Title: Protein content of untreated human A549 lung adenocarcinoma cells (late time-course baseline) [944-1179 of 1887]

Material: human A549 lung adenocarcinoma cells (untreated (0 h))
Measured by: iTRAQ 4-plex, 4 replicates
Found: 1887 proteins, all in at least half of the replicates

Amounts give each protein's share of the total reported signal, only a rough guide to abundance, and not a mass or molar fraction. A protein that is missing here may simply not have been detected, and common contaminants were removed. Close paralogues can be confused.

944. Membrane-associated progesterone receptor component 2 (PGRMC2) [O15173]: 0.017%
945. Phenylalanine--tRNA ligase beta subunit (FARSB) [Q9NSD9]: 0.017%
946. Transcription elongation regulator 1 (TCERG1) [O14776]: 0.017%
947. Copine-1 (CPNE1) [Q99829]: 0.017%
948. Poly(U)-binding-splicing factor PUF60 (PUF60) [Q9UHX1]: 0.017%
949. Junction plakoglobin (JUP) [P14923]: 0.017%
950. H/ACA ribonucleoprotein complex subunit 2 (NHP2) [Q9NX24]: 0.017%
951. Cytoplasmic dynein 1 light intermediate chain 1 (DYNC1LI1) [Q9Y6G9]: 0.017%
952. Eukaryotic translation initiation factor 3 subunit K (EIF3K) [Q9UBQ5]: 0.017%
953. Myotrophin (MTPN) [P58546]: 0.017%
954. Charged multivesicular body protein 4a (CHMP4A) [Q9BY43]: 0.017%
955. YLP motif-containing protein 1 (YLPM1) [P49750]: 0.017%
956. Protein SCO1 homolog, mitochondrial (SCO1) [O75880]: 0.017%
957. Serum paraoxonase/arylesterase 2 (PON2) [Q15165]: 0.017%
958. Lon protease homolog, mitochondrial (LONP1) [P36776]: 0.017%
959. Aldo-keto reductase family 1 member A1 (AKR1A1) [P14550]: 0.017%
960. Casein kinase II subunit beta (CSNK2B) [P67870]: 0.017%
961. Electrogenic aspartate/glutamate antiporter SLC25A13, mitochondrial (SLC25A13) [Q9UJS0]: 0.016%
962. RNA-binding protein EWS (EWSR1) [Q01844]: 0.016%
963. pre-rRNA 2'-O-ribose RNA methyltransferase FTSJ3 (FTSJ3) [Q8IY81]: 0.016%
964. Apoptotic chromatin condensation inducer in the nucleus (ACIN1) [Q9UKV3]: 0.016%
965. Sorting nexin-12 (SNX12) [Q9UMY4]: 0.016%
966. Heme oxygenase 1 (HMOX1) [P09601]: 0.016%
967. Kinesin light chain 1 (KLC1) [Q07866]: 0.016%
968. Flavin reductase (NADPH) (BLVRB) [P30043]: 0.016%
969. Proteasome subunit beta type-2 (PSMB2) [P49721]: 0.016%
970. Small glutamine-rich tetratricopeptide repeat-containing protein alpha (SGTA) [O43765]: 0.016%
971. Condensin complex subunit 1 (NCAPD2) [Q15021]: 0.016%
972. Paraspeckle component 1 (PSPC1) [Q8WXF1]: 0.016%
973. Succinate--CoA ligase [GDP-forming] subunit beta, mitochondrial (SUCLG2) [Q96I99]: 0.016%
974. Galectin-3 (LGALS3) [P17931]: 0.016%
975. C-X-C motif chemokine 5 (CXCL5) [P42830]: 0.016%
976. Thimet oligopeptidase (THOP1) [P52888]: 0.016%
977. Protein unc-45 homolog A (UNC45A) [Q9H3U1]: 0.016%
978. H/ACA ribonucleoprotein complex subunit DKC1 (DKC1) [O60832]: 0.016%
979. Structural maintenance of chromosomes protein 3 (SMC3) [Q9UQE7]: 0.016%
980. Epidermal growth factor receptor kinase substrate 8-like protein 2 (EPS8L2) [Q9H6S3]: 0.016%
981. Ephrin type-A receptor 2 (EPHA2) [P29317]: 0.016%
982. Profilin-2 (PFN2) [P35080]: 0.016%
983. Polyadenylate-binding protein-interacting protein 1 (PAIP1) [Q9H074]: 0.016%
984. Dipeptidyl peptidase 3 (DPP3) [Q9NY33]: 0.016%
985. Hydroxyacyl-coenzyme A dehydrogenase, mitochondrial (HADH) [Q16836]: 0.016%
986. F-actin-capping protein subunit alpha-2 (CAPZA2) [P47755]: 0.016%
987. Cytoskeleton-associated protein 5 (CKAP5) [Q14008]: 0.016%
988. Pinin (PNN) [Q9H307]: 0.016%
989. Prefoldin subunit 1 (PFDN1) [O60925]: 0.015%
990. Protein transport protein Sec24C (SEC24C) [P53992]: 0.015%
991. Glutaredoxin-3 (GLRX3) [O76003]: 0.015%
992. Glutaredoxin-1 (GLRX) [P35754]: 0.015%
993. DnaJ homolog subfamily C member 7 (DNAJC7) [Q99615]: 0.015%
994. DnaJ homolog subfamily A member 2 (DNAJA2) [O60884]: 0.015%
995. Cysteine-rich protein 2 (CRIP2) [P52943]: 0.015%
996. Chloride intracellular channel protein 4 (CLIC4) [Q9Y696]: 0.015%
997. Multidrug resistance-associated protein 1 (ABCC1) [P33527]: 0.015%
998. Clathrin light chain B (CLTB) [P09497]: 0.015%
999. Proteasome adapter and scaffold protein ECM29 (ECPAS) [Q5VYK3]: 0.015%
1000. Protein transport protein Sec61 subunit alpha isoform 1 (SEC61A1/SEC61A2) [P61619]: 0.015%
1001. Large ribosomal subunit protein P1 (RPLP1) [P05386]: 0.015%
1002. Structural maintenance of chromosomes protein 2 (SMC2) [O95347]: 0.015%
1003. Glutamine amidotransferase-like class 1 domain-containing protein 3, mitochondrial (GATD3) [P0DPI2]: 0.015%
1004. Galectin-3-binding protein (LGALS3BP) [Q08380]: 0.015%
1005. ATP synthase F(1) complex subunit gamma, mitochondrial (ATP5F1C) [P36542]: 0.015%
1006. Acyl-coenzyme A thioesterase 9, mitochondrial (ACOT9) [Q9Y305]: 0.015%
1007. Carnitine O-palmitoyltransferase 1, liver isoform (CPT1A) [P50416]: 0.015%
1008. Mitotic interactor and substrate of PLK1 (MISP) [Q8IVT2]: 0.015%
1009. RNA-binding protein 3 (RBM3) [P98179]: 0.015%
1010. eIF5-mimic protein 1 (BZW2) [Q9Y6E2]: 0.015%
1011. RNA-binding protein FXR1 (FXR1) [P51114]: 0.015%
1012. Hepatocyte growth factor-regulated tyrosine kinase substrate (HGS) [O14964]: 0.015%
1013. Protein NipSnap homolog 1 (NIPSNAP1) [Q9BPW8]: 0.015%
1014. Peptidyl-prolyl cis-trans isomerase FKBP2 (FKBP2) [P26885]: 0.015%
1015. ERO1-like protein alpha (ERO1A) [Q96HE7]: 0.015%
1016. Cytoplasmic dynein 1 intermediate chain 2 (DYNC1I2) [Q13409]: 0.015%
1017. DNA mismatch repair protein Msh2 (MSH2) [P43246]: 0.015%
1018. Proto-oncogene tyrosine-protein kinase Src (SRC) [P12931]: 0.015%
1019. NAD(P)H-hydrate epimerase (NAXE) [Q8NCW5]: 0.014%
1020. Nuclear pore complex protein Nup93 (NUP93) [Q8N1F7]: 0.014%
1021. Protein kinase C and casein kinase substrate in neurons protein 2 (PACSIN2) [Q9UNF0]: 0.014%
1022. dCTP pyrophosphatase 1 (DCTPP1) [Q9H773]: 0.014%
1023. Flotillin-1 (FLOT1) [O75955]: 0.014%
1024. U2 snRNP-associated SURP motif-containing protein (U2SURP) [O15042]: 0.014%
1025. DnaJ homolog subfamily C member 8 (DNAJC8) [O75937]: 0.014%
1026. ATP synthase subunit epsilon-like protein, mitochondrial (ATP5F1EP2/ATP5F1E) [Q5VTU8]: 0.014%
1027. RRP15-like protein (RRP15) [Q9Y3B9]: 0.014%
1028. PSME3-interacting protein (PSME3IP1) [Q9GZU8]: 0.014%
1029. Protein SEC13 homolog (SEC13) [P55735]: 0.014%
1030. Glutamate-rich WD repeat-containing protein 1 (GRWD1) [Q9BQ67]: 0.014%
1031. Histone deacetylase 1 (HDAC1) [Q13547]: 0.014%
1032. Endoplasmic reticulum-Golgi intermediate compartment protein 1 (ERGIC1) [Q969X5]: 0.014%
1033. Cathepsin Z (CTSZ) [Q9UBR2]: 0.014%
1034. Early endosome antigen 1 (EEA1) [Q15075]: 0.014%
1035. Tubulin beta-8 chain (TUBB8) [Q3ZCM7]: 0.014%
1036. Glycine--tRNA ligase (GARS1) [P41250]: 0.014%
1037. UV excision repair protein RAD23 homolog B (RAD23B) [P54727]: 0.014%
1038. BOS complex subunit NOMO1 (NOMO1/NOMO3/NOMO2) [Q15155]: 0.014%
1039. Nuclear protein localization protein 4 homolog (NPLOC4) [Q8TAT6]: 0.014%
1040. Cofilin-2 (CFL2) [Q9Y281]: 0.014%
1041. Serine/threonine-protein phosphatase 5 (PPP5C) [P53041]: 0.014%
1042. Polyribonucleotide nucleotidyltransferase 1, mitochondrial (PNPT1) [Q8TCS8]: 0.014%
1043. Insulin-degrading enzyme (IDE) [P14735]: 0.014%
1044. V-type proton ATPase subunit E 1 (ATP6V1E1) [P36543]: 0.014%
1045. Ras-related protein Ral-A (RALA) [P11233]: 0.014%
1046. Muscleblind-like protein 1 (MBNL1/MBNL2) [Q9NR56]: 0.014%
1047. HLA class I histocompatibility antigen, A alpha chain (HLA-A) [P04439]: 0.013%
1048. Catenin beta-1 (CTNNB1) [P35222]: 0.013%
1049. DNA-directed RNA polymerase I subunit RPA34 (POLR1G) [O15446]: 0.013%
1050. Ubiquitin carboxyl-terminal hydrolase 7 (USP7) [Q93009]: 0.013%
1051. 3-mercaptopyruvate sulfurtransferase (MPST) [P25325]: 0.013%
1052. Structural maintenance of chromosomes protein 4 (SMC4) [Q9NTJ3]: 0.013%
1053. Splicing factor 3A subunit 3 (SF3A3) [Q12874]: 0.013%
1054. Protein ERGIC-53 (LMAN1) [P49257]: 0.013%
1055. NADH dehydrogenase [ubiquinone] flavoprotein 1, mitochondrial (NDUFV1) [P49821]: 0.013%
1056. Leucine-rich repeat flightless-interacting protein 1 (LRRFIP1) [Q32MZ4]: 0.013%
1057. BRCA2 and CDKN1A-interacting protein (BCCIP) [Q9P287]: 0.013%
1058. Mitotic checkpoint protein BUB3 (BUB3) [O43684]: 0.013%
1059. Transcription factor BTF3 (BTF3) [P20290]: 0.013%
1060. NADH dehydrogenase [ubiquinone] 1 alpha subcomplex subunit 5 (NDUFA5) [Q16718]: 0.013%
1061. Cytochrome c oxidase assembly factor 3 homolog, mitochondrial (COA3) [Q9Y2R0]: 0.013%
1062. Biliverdin reductase A (BLVRA) [P53004]: 0.013%
1063. Serine/threonine-protein phosphatase PP1-gamma catalytic subunit (PPP1CC) [P36873]: 0.013%
1064. Histone-binding protein RBBP4 (RBBP4) [Q09028]: 0.013%
1065. Eukaryotic translation initiation factor 3 subunit H (EIF3H) [O15372]: 0.013%
1066. C-Jun-amino-terminal kinase-interacting protein 4 (SPAG9) [O60271]: 0.013%
1067. Nucleoside diphosphate kinase A (NME1) [P15531]: 0.013%
1068. Synapse-associated protein 1 (SYAP1) [Q96A49]: 0.013%
1069. Delta(14)-sterol reductase LBR (LBR) [Q14739]: 0.013%
1070. Thiosulfate sulfurtransferase (TST) [Q16762]: 0.013%
1071. Ribosome biogenesis protein BRX1 homolog (BRIX1) [Q8TDN6]: 0.013%
1072. Beta-2-microglobulin (B2M) [P61769]: 0.013%
1073. Dolichyl-diphosphooligosaccharide--protein glycosyltransferase subunit STT3A (STT3A) [P46977]: 0.013%
1074. Anterior gradient protein 2 homolog (AGR2) [O95994]: 0.013%
1075. Epsin-1 (EPN1) [Q9Y6I3]: 0.012%
1076. Ribosome maturation protein SBDS (SBDS) [Q9Y3A5]: 0.012%
1077. Sterol carrier protein 2 (SCP2) [P22307]: 0.012%
1078. Protein SGT1 homolog (SUGT1) [Q9Y2Z0]: 0.012%
1079. Serine/threonine-protein kinase VRK1 (VRK1) [Q99986]: 0.012%
1080. Sodium/potassium-transporting ATPase subunit beta-1 (ATP1B1) [P05026]: 0.012%
1081. Cytoplasmic dynein 1 light intermediate chain 2 (DYNC1LI2) [O43237]: 0.012%
1082. Thymidylate kinase (DTYMK) [P23919]: 0.012%
1083. Pyridoxal phosphate homeostasis protein (PLPBP) [O94903]: 0.012%
1084. NADH dehydrogenase [ubiquinone] 1 alpha subcomplex subunit 7 (NDUFA7) [O95182]: 0.012%
1085. Eukaryotic translation initiation factor 4E (EIF4E) [P06730]: 0.012%
1086. Tensin-4 (TNS4) [Q8IZW8]: 0.012%
1087. Glycine cleavage system H protein, mitochondrial (GCSH) [P23434]: 0.012%
1088. Serine/arginine-rich splicing factor 5 (SRSF5) [Q13243]: 0.012%
1089. V-type proton ATPase subunit B, brain isoform (ATP6V1B2) [P21281]: 0.012%
1090. 6-phosphogluconolactonase (PGLS) [O95336]: 0.012%
1091. Leucine--tRNA ligase, cytoplasmic (LARS1) [Q9P2J5]: 0.012%
1092. Ras-related protein Rab-35 (RAB35) [Q15286]: 0.012%
1093. Serine/threonine-protein phosphatase PP1-beta catalytic subunit (PPP1CB) [P62140]: 0.012%
1094. Calcium uniporter protein, mitochondrial (MCU) [Q8NE86]: 0.012%
1095. Mitochondrial import receptor subunit TOM40 homolog (TOMM40) [O96008]: 0.012%
1096. AP-3 complex subunit delta-1 (AP3D1) [O14617]: 0.012%
1097. COP9 signalosome complex subunit 3 (COPS3) [Q9UNS2]: 0.012%
1098. BAG family molecular chaperone regulator 3 (BAG3) [O95817]: 0.012%
1099. NADH dehydrogenase [ubiquinone] 1 alpha subcomplex subunit 8 (NDUFA8) [P51970]: 0.012%
1100. Sepiapterin reductase (SPR) [P35270]: 0.012%
1101. Cullin-3 (CUL3) [Q13618]: 0.012%
1102. Mitochondrial adenyl nucleotide antiporter SLC25A24 (SLC25A24) [Q6NUK1]: 0.012%
1103. Sodium/potassium-transporting ATPase subunit beta-3 (ATP1B3) [P54709]: 0.012%
1104. Inosine triphosphate pyrophosphatase (ITPA) [Q9BY32]: 0.012%
1105. RNA-binding protein 25 (RBM25) [P49756]: 0.012%
1106. 2,4-dienoyl-CoA reductase [(3E)-enoyl-CoA-producing], mitochondrial (DECR1) [Q16698]: 0.012%
1107. Protein S100-A16 (S100A16) [Q96FQ6]: 0.012%
1108. Tyrosine--tRNA ligase, mitochondrial (YARS2) [Q9Y2Z4]: 0.012%
1109. Ribosomal protein S6 kinase alpha-3 (RPS6KA3) [P51812]: 0.012%
1110. Endoplasmic reticulum metallopeptidase 1 (ERMP1) [Q7Z2K6]: 0.012%
1111. Protein KRI1 homolog (KRI1) [Q8N9T8]: 0.012%
1112. Ribosomal protein eS27-like (RPS27L) [Q71UM5]: 0.012%
1113. Glia maturation factor beta (GMFB) [P60983]: 0.012%
1114. N-acetyl-D-glucosamine kinase (NAGK) [Q9UJ70]: 0.012%
1115. Laminin subunit alpha-5 (LAMA5) [O15230]: 0.012%
1116. Tyrosine-protein phosphatase non-receptor type 12 (PTPN12) [Q05209]: 0.012%
1117. COP9 signalosome complex subunit 4 (COPS4) [Q9BT78]: 0.012%
1118. Flap endonuclease 1 (FEN1) [P39748]: 0.011%
1119. Large ribosomal subunit protein eL36 (RPL36) [Q9Y3U8]: 0.011%
1120. E3 ubiquitin-protein ligase RNF213 (RNF213) [Q63HN8]: 0.011%
1121. Eukaryotic translation initiation factor 3 subunit F (EIF3F) [O00303]: 0.011%
1122. Calcium/calmodulin-dependent protein kinase type II subunit delta (CAMK2D) [Q13557]: 0.011%
1123. SWI/SNF complex subunit SMARCC2 (SMARCC2) [Q8TAQ2]: 0.011%
1124. Serine/threonine-protein kinase PAK 4 (PAK4) [O96013]: 0.011%
1125. SEC23-interacting protein (SEC23IP) [Q9Y6Y8]: 0.011%
1126. Melanoma-associated antigen D2 (MAGED2) [Q9UNF1]: 0.011%
1127. DNA replication licensing factor MCM2 (MCM2) [P49736]: 0.011%
1128. Septin-11 (SEPTIN11) [Q9NVA2]: 0.011%
1129. Ras-related protein R-Ras (RRAS) [P10301]: 0.011%
1130. Acyl-CoA 6-desaturase (FADS2) [O95864]: 0.011%
1131. Tubulin beta-6 chain (TUBB6) [Q9BUF5]: 0.011%
1132. Constitutive coactivator of PPAR-gamma-like protein 1 (FAM120A) [Q9NZB2]: 0.011%
1133. c-Myc-binding protein (MYCBP) [Q99417]: 0.011%
1134. GRIP1-associated protein 1 (GRIPAP1) [Q4V328]: 0.011%
1135. Tumor necrosis factor alpha-induced protein 2 (TNFAIP2) [Q03169]: 0.011%
1136. Lactoylglutathione lyase (GLO1) [Q04760]: 0.011%
1137. Large ribosomal subunit protein mL66 (MRPS18A) [Q9NVS2]: 0.011%
1138. ATP-binding cassette sub-family C member 3 (ABCC3) [O15438]: 0.011%
1139. Splicing factor 3A subunit 2 (SF3A2) [Q15428]: 0.011%
1140. Peptidyl-prolyl cis-trans isomerase FKBP1A (FKBP1A) [P62942]: 0.011%
1141. Catechol O-methyltransferase (COMT) [P21964]: 0.011%
1142. V-type proton ATPase catalytic subunit A (ATP6V1A) [P38606]: 0.011%
1143. Mitochondrial import inner membrane translocase subunit Tim13 (TIMM13) [Q9Y5L4]: 0.011%
1144. Coatomer subunit zeta-1 (COPZ1) [P61923]: 0.011%
1145. Glycylpeptide N-tetradecanoyltransferase 1 (NMT1) [P30419]: 0.011%
1146. Aldehyde dehydrogenase family 16 member A1 (ALDH16A1) [Q8IZ83]: 0.011%
1147. Serpin B6 (SERPINB6) [P35237]: 0.011%
1148. Ras-related protein R-Ras2 (RRAS2) [P62070]: 0.011%
1149. Nucleobindin-2 (NUCB2) [P80303]: 0.011%
1150. Prolyl 4-hydroxylase subunit alpha-2 (P4HA2) [O15460]: 0.011%
1151. Cytochrome b5 type B (CYB5B) [O43169]: 0.011%
1152. YTH domain-containing family protein 3 (YTHDF3) [Q7Z739]: 0.011%
1153. Cysteine--tRNA ligase, cytoplasmic (CARS1) [P49589]: 0.011%
1154. Lysosome-associated membrane glycoprotein 1 (LAMP1) [P11279]: 0.011%
1155. Mitochondrial import inner membrane translocase subunit TIM44 (TIMM44) [O43615]: 0.011%
1156. Endoplasmic reticulum resident protein 44 (ERP44) [Q9BS26]: 0.011%
1157. Transcriptional regulator ATRX (ATRX) [P46100]: 0.01%
1158. Calcium-regulated heat-stable protein 1 (CARHSP1) [Q9Y2V2]: 0.01%
1159. 182 kDa tankyrase-1-binding protein (TNKS1BP1) [Q9C0C2]: 0.01%
1160. N-acetylglucosamine-6-sulfatase (GNS) [P15586]: 0.01%
1161. Monocarboxylate transporter 1 (SLC16A1) [P53985]: 0.01%
1162. Proteasome subunit beta type-4 (PSMB4) [P28070]: 0.01%
1163. Translin (TSN) [Q15631]: 0.01%
1164. Acyl-protein thioesterase 1 (LYPLA1) [O75608]: 0.01%
1165. Low molecular weight phosphotyrosine protein phosphatase (ACP1) [P24666]: 0.01%
1166. Polyglutamine-binding protein 1 (PQBP1) [O60828]: 0.01%
1167. Large ribosomal subunit protein eL33 (RPL35A) [P18077]: 0.01%
1168. Vesicle-associated membrane protein 3 (VAMP3/VAMP2) [Q15836]: 0.01%
1169. Calcium load-activated calcium channel (TMCO1) [Q9UM00]: 0.01%
1170. FAS-associated factor 2 (FAF2) [Q96CS3]: 0.01%
1171. Hexokinase-1 (HK1) [P19367]: 0.01%
1172. Dynein light chain roadblock-type 1 (DYNLRB1/DYNLRB2) [Q9NP97]: 0.01%
1173. Small ribosomal subunit protein uS14 (RPS29) [P62273]: 0.01%
1174. Scaffold attachment factor B1 (SAFB) [Q15424]: 0.01%
1175. SWI/SNF-related matrix-associated actin-dependent regulator of chromatin subfamily A member 5 (SMARCA5) [O60264]: 0.01%
1176. Complexin-2 (CPLX2) [Q6PUV4]: 0.01%
1177. Aspartate aminotransferase, cytoplasmic (GOT1) [P17174]: 0.01%
1178. Ornithine aminotransferase, mitochondrial (OAT) [P04181]: 0.01%
1179. Putative ribosomal protein eL39-like 5 (RPL39P5/RPL39) [Q59GN2]: 0.01%